# Liver proteome in autoimmune hepatitis compared with steatotic liver disease in humans

Liver tissue from newly diagnosed autoimmune hepatitis patients was compared with liver tissue from patients with metabolic dysfunction-associated steatotic liver disease (MASLD), using label-free mass spectrometry. Autoimmune hepatitis is an immune-mediated liver inflammation marked by lymphocyte and plasma cell infiltration. MASLD results from fat accumulation in hepatocytes and is the main differential diagnosis the study aimed to resolve.

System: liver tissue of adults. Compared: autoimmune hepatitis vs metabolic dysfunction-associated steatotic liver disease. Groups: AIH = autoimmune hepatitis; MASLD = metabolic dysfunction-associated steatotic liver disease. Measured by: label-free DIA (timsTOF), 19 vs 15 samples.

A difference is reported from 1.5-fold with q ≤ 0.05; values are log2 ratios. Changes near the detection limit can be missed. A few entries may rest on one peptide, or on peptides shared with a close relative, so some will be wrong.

Of 7437 proteins tested, 108 were higher and 32 lower in “AIH” than in “MASLD”.

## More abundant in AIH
• Ankyrin repeat domain-containing protein 22 (ANKRD22) [+1.8, 17/19 agree]
• Marginal zone B- and B1-cell-specific protein (MZB1) [+1.8, 17/19 agree]
• Interferon-stimulated gene 20 kDa protein (ISG20) [+1.3, 18/19 agree]
• T-cell surface antigen CD2 (CD2) [+1.3, 15/16 agree]
• HLA class II histocompatibility antigen gamma chain (CD74) [+1.3, 18/19 agree]
• Guanylate-binding protein 5 (GBP5) [+1.2, 18/19 agree]
• Signal transducer and activator of transcription 1-alpha/beta (STAT1) [+1.2, 18/19 agree]
• Nicotinamide N-methyltransferase (NNMT) [+1.2, 19/19 agree]
• Ubiquitin D (UBD) [+1.2, 13/13 agree]
• G protein-regulated inducer of neurite outgrowth 3 (GPRIN3) [+1.1, 15/15 agree]
• Immunoglobulin heavy variable 1-18 (IGHV1-18) [+1.1, 16/19 agree]
• Putative neutrophil cytosol factor 1B (NCF1B/NCF1) [+1.1, 17/17 agree]
• HLA class I histocompatibility antigen, B alpha chain (HLA-B) [+1.0, 19/19 agree]
• Histone H1.5 (H1-5) [+1.0, 16/19 agree]
• LisH domain-containing protein ARMC9 (ARMC9) [+1.0, 17/19 agree]
• Lymphocyte-specific protein 1 (LSP1) [+1.0, 18/19 agree]
• Tapasin (TAPBP) [+1.0, 17/19 agree]
• SAM domain-containing protein SAMSN-1 (SAMSN1) [+1.0, 16/16 agree]
• Guanylate-binding protein 1 (GBP1) [+1.0, 19/19 agree]
• HLA class II histocompatibility antigen, DQ alpha 1 chain (HLA-DQA1) [+0.9, 16/19 agree]
• High affinity immunoglobulin epsilon receptor subunit gamma (FCER1G) [+0.9, 17/19 agree]
• HLA class I histocompatibility antigen, A alpha chain (HLA-A) [+0.9, 19/19 agree]
• Tyrosine-protein kinase Lck (LCK) [+0.9, 15/19 agree]
• Antigen peptide transporter 1 (TAP1) [+0.9, 18/19 agree]
• HLA class II histocompatibility antigen, DRB1 beta chain (HLA-DRB1) [+0.9, 18/19 agree]
• G-protein-signaling modulator 3 (GPSM3) [+0.9, 16/16 agree]
• Hexokinase HKDC1 (HKDC1) [+0.9, 14/18 agree]
• Guanylate-binding protein 2 (GBP2) [+0.9, 19/19 agree]
• Protein tyrosine phosphatase receptor type C-associated protein (PTPRCAP) [+0.9, 15/18 agree]
• Guanylate-binding protein 3 (GBP3) [+0.8, 18/19 agree]
• Cdc42 effector protein 3 (CDC42EP3) [+0.8, 13/14 agree]
• Growth arrest-specific protein 7 (GAS7) [+0.8, 15/16 agree]
• Coronin-1A (CORO1A) [+0.8, 16/19 agree]
• FYN-binding protein 1 (FYB1) [+0.8, 17/19 agree]
• Mitochondrial adenyl nucleotide antiporter SLC25A23 (SLC25A23) [+0.8, 13/16 agree]
• Receptor-type tyrosine-protein phosphatase C (PTPRC) [+0.8, 19/19 agree]
• Leukocyte surface antigen CD53 (CD53) [+0.8, 17/19 agree]
• Granzyme K (GZMK) [+0.8, 16/19 agree]
• Actin nucleation-promoting factor WAS (WAS) [+0.8, 19/19 agree]
• Antigen peptide transporter 2 (TAP2) [+0.8, 17/19 agree]
• Protein S100-A13 (S100A13) [+0.8, 15/19 agree]
• Hematopoietic lineage cell-specific protein (HCLS1) [+0.8, 17/19 agree]
• Plastin-2 (LCP1) [+0.8, 19/19 agree]
• Leupaxin (LPXN) [+0.8, 19/19 agree]
• Immunoglobulin lambda-like polypeptide 5 (IGLL5) [+0.8, 16/19 agree]
• Tryptophan--tRNA ligase, cytoplasmic (WARS1) [+0.8, 18/19 agree]
• Myeloid cell nuclear differentiation antigen (MNDA) [+0.8, 18/19 agree]
• HLA class II histocompatibility antigen, DM beta chain (HLA-DMB) [+0.8, 15/18 agree]
• GRB2-related adapter protein 2 (GRAP2) [+0.7, 17/19 agree]
• CD44 antigen (CD44) [+0.7, 17/19 agree]
• Ribonuclease H2 subunit B (RNASEH2B) [+0.7, 16/16 agree]
• Beta-2-microglobulin (B2M) [+0.7, 18/19 agree]
• Neutrophil cytosol factor 4 (NCF4) [+0.7, 18/19 agree]
• Gamma-parvin (PARVG) [+0.7, 17/19 agree]
• Cathepsin S (CTSS) [+0.7, 18/19 agree]
• HLA class II histocompatibility antigen, DP alpha 1 chain (HLA-DPA1) [+0.7, 18/19 agree]
• Integrin alpha-L (ITGAL) [+0.7, 19/19 agree]
• L-amino-acid oxidase (IL4I1) [+0.7, 16/19 agree]
• Fibulin-5 (FBLN5) [+0.7, 15/19 agree]
• Type 2 phosphatidylinositol 4,5-bisphosphate 4-phosphatase (PIP4P2) [+0.7, 15/19 agree]
• SAM and SH3 domain-containing protein 3 (SASH3) [+0.7, 17/19 agree]
• Rho GTPase-activating protein 25 (ARHGAP25) [+0.7, 18/19 agree]
• Prolyl 4-hydroxylase subunit alpha-1 (P4HA1) [+0.7, 17/19 agree]
• Thymosin beta-10 (TMSB10) [+0.7, 16/19 agree]
• P-selectin (SELP) [+0.7, 9/10 agree]
• Galectin-3 (LGALS3) [+0.7, 16/19 agree]
• Protein S100-A11 (S100A11) [+0.7, 16/19 agree]
• Ena/VASP-like protein (EVL) [+0.7, 18/19 agree]
• Pleckstrin (PLEK) [+0.7, 15/19 agree]
• Collagen alpha-1(V) chain (COL5A1) [+0.7, 14/19 agree]
• Ubiquitin/ISG15-conjugating enzyme E2 L6 (UBE2L6) [+0.7, 18/19 agree]
• Branched-chain-amino-acid aminotransferase, cytosolic (BCAT1) [+0.7, 15/17 agree]
• Low affinity immunoglobulin gamma Fc region receptor III-A (FCGR3A) [+0.7, 18/19 agree]
• Immunoglobulin heavy variable 1-3 (IGHV1-3) [+0.7, 17/19 agree]
• Putative neutrophil cytosol factor 1C (NCF1C) [+0.7, 18/19 agree]
• Integrin beta-2 (ITGB2) [+0.7, 19/19 agree]
• Immunoglobulin lambda constant 2 (IGLC2/IGLC3) [+0.6, 16/19 agree]
• Leptin (LEP) [+0.6, 16/17 agree]
• Immunoglobulin kappa variable 3-20 (IGKV3-20) [+0.6, 15/19 agree]
• Vimentin (VIM) [+0.6, 17/19 agree]
• Coactosin-like protein (COTL1) [+0.6, 17/19 agree]
• Caspase-1 (CASP1) [+0.6, 18/19 agree]
• Adhesion G protein-coupled receptor E5 (ADGRE5) [+0.6, 15/19 agree]
• SH3 domain-binding protein 1 (SH3BP1) [+0.6, 18/19 agree]
• BTB/POZ domain-containing protein KCTD12 (KCTD12) [+0.6, 15/19 agree]
• Uncharacterized protein C13orf46 (C13orf46) [+0.6, 8/9 agree]
• Deoxynucleoside triphosphate triphosphohydrolase SAMHD1 (SAMHD1) [+0.6, 17/19 agree]
• Gamma-interferon-inducible lysosomal thiol reductase (IFI30) [+0.6, 19/19 agree]
• Immunoglobulin kappa variable 1-5 (IGKV1-5) [+0.6, 15/19 agree]
• Allograft inflammatory factor 1 (AIF1) [+0.6, 17/19 agree]
• SH3 domain-binding glutamic acid-rich-like protein 3 (SH3BGRL3) [+0.6, 16/19 agree]
• Serpin B9 (SERPINB9) [+0.6, 18/19 agree]
• Apoptosis-associated speck-like protein containing a CARD (PYCARD) [+0.6, 17/19 agree]
• SLAM family member 5 (CD84) [+0.6, 17/19 agree]
• Ficolin-1 (FCN1) [+0.6, 18/19 agree]
• EMILIN-1 (EMILIN1) [+0.6, 14/19 agree]
• DNA replication licensing factor MCM7 (MCM7) [+0.6, 18/19 agree]
• CYFIP-related Rac1 interactor B (CYRIB) [+0.6, 17/19 agree]
• Voltage-gated potassium channel subunit beta-2 (KCNAB2) [+0.6, 17/19 agree]
• Pro-interleukin-16 (IL16) [+0.6, 16/19 agree]
• CUGBP Elav-like family member 2 (CELF2) [+0.6, 16/19 agree]
• Interleukin-18 (IL18) [+0.6, 18/19 agree]
• HLA class I histocompatibility antigen, alpha chain F (HLA-F) [+0.6, 16/19 agree]
• Carabin (TBC1D10C) [+0.6, 15/19 agree]
• Interferon-induced transmembrane protein 2 (IFITM2) [+0.6, 17/18 agree]
• Immunoglobulin heavy variable 6-1 (IGHV6-1) [+0.6, 11/12 agree]
• GIMAP1-GIMAP5 readthrough (GIMAP1-GIMAP5) [+0.6, 19/19 agree]
• Macrophage-capping protein (CAPG) [+0.6, 15/19 agree]

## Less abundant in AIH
• UDP-glucuronosyltransferase 2B17 (UGT2B17) [-2.6, 15/16 agree]
• Perilipin-1 (PLIN1) [-1.6, 19/19 agree]
• Perilipin-2 (PLIN2) [-1.6, 16/19 agree]
• Protein FAM151A (FAM151A) [-1.3, 18/19 agree]
• Protein phosphatase 1 regulatory subunit 1A (PPP1R1A) [-0.9, 18/19 agree]
• Beta-enolase (ENO3) [-0.9, 16/19 agree]
• Adenylosuccinate synthetase isozyme 1 (ADSS1) [-0.8, 16/19 agree]
• 60 kDa lysophospholipase (ASPG) [-0.8, 18/19 agree]
• Galactokinase (GALK1) [-0.8, 18/19 agree]
• 1-acylglycerol-3-phosphate O-acyltransferase ABHD5 (ABHD5) [-0.8, 18/19 agree]
• Aldo-keto reductase family 1 member D1 (AKR1D1) [-0.8, 16/19 agree]
• Thyroid hormone-inducible hepatic protein (THRSP) [-0.8, 16/19 agree]
• Growth hormone receptor (GHR) [-0.7, 17/19 agree]
• Hepatic triacylglycerol lipase (LIPC) [-0.7, 18/19 agree]
• 3-oxo-5-alpha-steroid 4-dehydrogenase 2 (SRD5A2) [-0.7, 14/17 agree]
• Pyruvate kinase PKLR (PKLR) [-0.7, 18/19 agree]
• Proteasome subunit beta type-5 (PSMB5) [-0.7, 16/19 agree]
• ADAM metallopeptidase with thrombospondin type 1 motif 17 (ADAMTS17) [-0.7, 14/14 agree]
• Aldo-keto reductase family 1 member C2 (AKR1C2) [-0.7, 16/19 agree]
• Espin (ESPN) [-0.7, 19/19 agree]
• Peptidyl-prolyl cis-trans isomerase F, mitochondrial (PPIF) [-0.7, 16/19 agree]
• Sulfotransferase 1E1 (SULT1E1) [-0.7, 17/19 agree]
• Hexokinase-4 (GCK) [-0.7, 17/19 agree]
• Ultra-long-chain fatty acid omega-hydroxylase (CYP4F22) [-0.6, 18/19 agree]
• Ketohexokinase (KHK) [-0.6, 16/19 agree]
• Glycerol-3-phosphate acyltransferase 1, mitochondrial (GPAM) [-0.6, 17/19 agree]
• Neprilysin (MME) [-0.6, 18/19 agree]
• Ketimine reductase mu-crystallin (CRYM) [-0.6, 18/19 agree]
• Retinol-binding protein 5 (RBP5) [-0.6, 15/19 agree]
• Phosphoglycerate mutase 2 (PGAM2) [-0.6, 16/16 agree]
• Gamma-glutamylaminecyclotransferase (GGACT) [-0.6, 17/19 agree]
• Dehydrogenase/reductase SDR family member 1 (DHRS1) [-0.6, 14/19 agree]

Proteins higher in autoimmune hepatitis include interferon-induced proteins (STAT1, GBP1, GBP2, GBP5, UBD), class I and II HLA molecules with TAP1 and tapasin, T-cell markers (CD2, LCK) and plasma-cell products (MZB1, immunoglobulin chains), which largely reflect immune infiltration. Proteins higher in steatotic liver include perilipin-1 and perilipin-2 and lipogenic or sugar-handling enzymes (THRSP, GPAM, GCK, KHK). UGT2B17 is commonly deleted in the population, so its large difference may partly reflect genotype rather than disease.